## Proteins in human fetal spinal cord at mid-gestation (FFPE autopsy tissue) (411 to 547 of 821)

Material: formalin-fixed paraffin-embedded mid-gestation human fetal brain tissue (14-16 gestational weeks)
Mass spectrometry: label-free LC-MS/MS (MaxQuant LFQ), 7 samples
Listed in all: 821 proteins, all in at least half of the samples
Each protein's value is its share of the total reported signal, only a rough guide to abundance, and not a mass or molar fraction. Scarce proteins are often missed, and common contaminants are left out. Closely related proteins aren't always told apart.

NEDD8, Ubiquitin-like protein NEDD8 — 0.019%, seen in 6 of 7
CLU, Clusterin — 0.019%
CLIP2, CAP-Gly domain-containing linker protein 2 — 0.019%, seen in 6 of 7
DYNC1I2, Cytoplasmic dynein 1 intermediate chain 2 — 0.019%
RPS13, Small ribosomal subunit protein uS15 — 0.019%, seen in 4 of 7
EIF5A/EIF5A2, Eukaryotic translation initiation factor 5A-1 — 0.019%
RPL11, Large ribosomal subunit protein uL5 — 0.019%, seen in 6 of 7
STIP1, Stress-induced-phosphoprotein 1 — 0.019%, seen in 5 of 7
HMGB1/HMGB1P1, High mobility group protein B1 — 0.019%, seen in 6 of 7
UQCRFS1/UQCRFS1P1, Cytochrome b-c1 complex subunit Rieske, mitochondrial — 0.019%, seen in 6 of 7
FTH1, Ferritin heavy chain — 0.019%
TRIM2, Tripartite motif-containing protein 2 — 0.019%, seen in 6 of 7
PRDX3, Thioredoxin-dependent peroxide reductase, mitochondrial — 0.019%, seen in 5 of 7
SRSF10, Serine/arginine-rich splicing factor 10 — 0.019%
PSPC1, Paraspeckle component 1 — 0.019%
PSMB4, Proteasome subunit beta type-4 — 0.019%, seen in 6 of 7
IGSF8, Immunoglobulin superfamily member 8 — 0.018%
MYH10, Myosin-10 — 0.018%, seen in 6 of 7
NPM1, Nucleophosmin — 0.018%
HNRNPM, Heterogeneous nuclear ribonucleoprotein M — 0.018%
COX5A, Cytochrome c oxidase subunit 5A, mitochondrial — 0.018%, seen in 6 of 7
CRK, Adapter molecule crk — 0.018%
PSMA2, Proteasome subunit alpha type-2 — 0.018%, seen in 6 of 7
NUDT3, Diphosphoinositol polyphosphate phosphohydrolase 1 — 0.018%, seen in 5 of 7
PTPRS, Receptor-type tyrosine-protein phosphatase S — 0.018%
GMFB, Glia maturation factor beta — 0.018%, seen in 5 of 7
NES, Nestin — 0.018%, seen in 6 of 7
HSPA12A, Heat shock 70 kDa protein 12A — 0.018%
FN1, Fibronectin — 0.018%
GNAS, Guanine nucleotide-binding protein G(s) subunit alpha isoforms short — 0.018%
TAGLN3, Transgelin-3 — 0.018%, seen in 6 of 7
NAP1L4, Nucleosome assembly protein 1-like 4 — 0.018%
RBM39, RNA-binding protein 39 — 0.018%, seen in 6 of 7
GARS1, Glycine--tRNA ligase — 0.018%
PFKL, ATP-dependent 6-phosphofructokinase, liver type — 0.018%, seen in 6 of 7
ATAT1, Alpha-tubulin N-acetyltransferase 1 — 0.017%
RPS11, Small ribosomal subunit protein uS17 — 0.017%
CTNNB1, Catenin beta-1 — 0.017%
SRM, Spermidine synthase — 0.017%
ALDH9A1, 4-trimethylaminobutyraldehyde dehydrogenase — 0.017%
CAPZB, F-actin-capping protein subunit beta — 0.017%, seen in 5 of 7
NDRG2, Protein NDRG2 — 0.017%
SH3BGRL3, SH3 domain-binding glutamic acid-rich-like protein 3 — 0.017%, seen in 6 of 7
RPS3A, Small ribosomal subunit protein eS1 — 0.017%, seen in 6 of 7
SEPTIN5, Septin-5 — 0.017%, seen in 6 of 7
PCBP2, Poly(rC)-binding protein 2 — 0.017%, seen in 5 of 7
PLPPR3, Phospholipid phosphatase-related protein type 3 — 0.017%, seen in 6 of 7
PRKAR2A, cAMP-dependent protein kinase type II-alpha regulatory subunit — 0.017%, seen in 5 of 7
AHCY, Adenosylhomocysteinase — 0.016%
KBTBD11, Kelch repeat and BTB domain-containing protein 11 — 0.016%
RPL7A, Large ribosomal subunit protein eL8 — 0.016%
CHL1, Neural cell adhesion molecule L1-like protein — 0.016%, seen in 6 of 7
SFXN1, Sideroflexin-1 — 0.016%
TBCB, Tubulin-folding cofactor B — 0.016%
HSD17B4, Peroxisomal multifunctional enzyme type 2 — 0.016%
CARHSP1, Calcium-regulated heat-stable protein 1 — 0.016%
RPS26/RPS26P11, Small ribosomal subunit protein eS26 — 0.016%, seen in 6 of 7
MYL12A/MYL12B, Myosin regulatory light chain 12A — 0.016%, seen in 6 of 7
ATP1A2, Sodium/potassium-transporting ATPase subunit alpha-2 — 0.016%, seen in 5 of 7
ALDH5A1, Succinate-semialdehyde dehydrogenase, mitochondrial — 0.016%
LSM8, U6 snRNA-associated Sm-like protein LSm8 — 0.015%, seen in 6 of 7
SEPTIN9, Septin-9 — 0.015%
PPA1, Inorganic pyrophosphatase — 0.015%, seen in 4 of 7
VAT1L, Synaptic vesicle membrane protein VAT-1 homolog-like — 0.015%
ATP6V1D, V-type proton ATPase subunit D — 0.015%
CNTN2, Contactin-2 — 0.015%
ATP5F1C, ATP synthase F(1) complex subunit gamma, mitochondrial — 0.015%, seen in 5 of 7
FUBP1, Far upstream element-binding protein 1 — 0.015%
CFL2, Cofilin-2 — 0.015%, seen in 6 of 7
ATP6V1E1, V-type proton ATPase subunit E 1 — 0.015%, seen in 4 of 7
LGALS3BP, Galectin-3-binding protein — 0.015%
MAGOHB, Protein mago nashi homolog 2 — 0.015%, seen in 6 of 7
RUFY3, Protein RUFY3 — 0.014%
C4A/C4B, Complement C4-A — 0.014%, seen in 5 of 7
RTCB, RNA-splicing ligase RtcB homolog — 0.014%
NRCAM, Neuronal cell adhesion molecule — 0.014%
PGRMC2, Membrane-associated progesterone receptor component 2 — 0.014%, seen in 6 of 7
PARK7, Parkinson disease protein 7 — 0.014%, seen in 5 of 7
APOA1, Apolipoprotein A-I — 0.014%, seen in 5 of 7
NEFH, Neurofilament heavy polypeptide — 0.014%, seen in 5 of 7
PPP1CB, Serine/threonine-protein phosphatase PP1-beta catalytic subunit — 0.014%, seen in 5 of 7
NDRG4, Protein NDRG4 — 0.014%, seen in 6 of 7
RPN1, Dolichyl-diphosphooligosaccharide--protein glycosyltransferase subunit 1 — 0.014%, seen in 6 of 7
SARNP, SAP domain-containing ribonucleoprotein — 0.014%, seen in 6 of 7
H1-10, Histone H1.10 — 0.014%
VAMP1, Vesicle-associated membrane protein 1 — 0.014%
EIF2S3B/EIF2S3, Eukaryotic translation initiation factor 2 subunit 3B — 0.014%, seen in 6 of 7
RTN1, Reticulon-1 — 0.014%
NEDD4L, E3 ubiquitin-protein ligase NEDD4-like — 0.014%
GRB2, Growth factor receptor-bound protein 2 — 0.014%
NDUFS3, NADH dehydrogenase [ubiquinone] iron-sulfur protein 3, mitochondrial — 0.014%, seen in 6 of 7
PRR36, Proline-rich protein 36 — 0.014%
NOVA1, RNA-binding protein Nova-1 — 0.014%
PSMA7/PSMA8, Proteasome subunit alpha type-7 — 0.013%, seen in 6 of 7
OLA1, Obg-like ATPase 1 — 0.013%, seen in 6 of 7
VARS1, Valine--tRNA ligase — 0.013%, seen in 5 of 7
PSMA1, Proteasome subunit alpha type-1 — 0.013%, seen in 5 of 7
OXSR1, Serine/threonine-protein kinase OSR1 — 0.013%, seen in 6 of 7
ATP2B1, Plasma membrane calcium-transporting ATPase 1 — 0.013%
MTCL3, Microtubule cross-linking factor 3 — 0.013%
TALDO1, Transaldolase — 0.013%, seen in 5 of 7
CIRBP, Cold-inducible RNA-binding protein — 0.013%, seen in 6 of 7
APEX1, DNA repair nuclease/redox regulator APEX1 — 0.013%
ALCAM, CD166 antigen — 0.013%
GNA11/GNA14, Guanine nucleotide-binding protein subunit alpha-11 — 0.013%, seen in 6 of 7
VPS35, Vacuolar protein sorting-associated protein 35 — 0.013%, seen in 5 of 7
SLC25A6, ADP/ATP translocase 3 — 0.013%, seen in 5 of 7
PCMT1, Protein-L-isoaspartate(D-aspartate) O-methyltransferase — 0.013%, seen in 6 of 7
ATP2B2, Plasma membrane calcium-transporting ATPase 2 — 0.013%
HNRNPA3, Heterogeneous nuclear ribonucleoprotein A3 — 0.013%, seen in 5 of 7
CTBP1, C-terminal-binding protein 1 — 0.013%, seen in 6 of 7
IGLON5, IgLON family member 5 — 0.013%, seen in 6 of 7
THY1, Thy-1 membrane glycoprotein — 0.013%, seen in 6 of 7
A2M, Alpha-2-macroglobulin — 0.013%, seen in 4 of 7
GLOD4, Glyoxalase domain-containing protein 4 — 0.013%, seen in 6 of 7
IDH2, Isocitrate dehydrogenase [NADP], mitochondrial — 0.013%, seen in 6 of 7
ETFB, Electron transfer flavoprotein subunit beta — 0.012%, seen in 6 of 7
ADD2, Beta-adducin — 0.012%
ISYNA1, Inositol-3-phosphate synthase 1 — 0.012%, seen in 5 of 7
RPL9, Large ribosomal subunit protein uL6 — 0.012%, seen in 6 of 7
IMPA1, Inositol monophosphatase 1 — 0.012%, seen in 4 of 7
DNAJB2, DnaJ homolog subfamily B member 2 — 0.012%
PFKM, ATP-dependent 6-phosphofructokinase, muscle type — 0.012%
GNAI2, Guanine nucleotide-binding protein G(i) subunit alpha-2 — 0.012%, seen in 5 of 7
IGSF21, Immunoglobulin superfamily member 21 — 0.012%
RALY, RNA-binding protein Raly — 0.012%, seen in 6 of 7
CDC42, Cell division control protein 42 homolog — 0.012%, seen in 5 of 7
ATP6V1H, V-type proton ATPase subunit H — 0.012%, seen in 5 of 7
HSPH1, Heat shock protein 105 kDa — 0.012%, seen in 6 of 7
NCAM2, Neural cell adhesion molecule 2 — 0.012%, seen in 5 of 7
EPN1, Epsin-1 — 0.012%, seen in 6 of 7
OGN, Mimecan — 0.012%, seen in 4 of 7
PCBD1, Pterin-4-alpha-carbinolamine dehydratase — 0.012%, seen in 4 of 7
XPNPEP1, Xaa-Pro aminopeptidase 1 — 0.011%, seen in 6 of 7
CTNNA2, Catenin alpha-2 — 0.011%
SRSF9, Serine/arginine-rich splicing factor 9 — 0.011%, seen in 6 of 7
SYN2, Synapsin-2 — 0.011%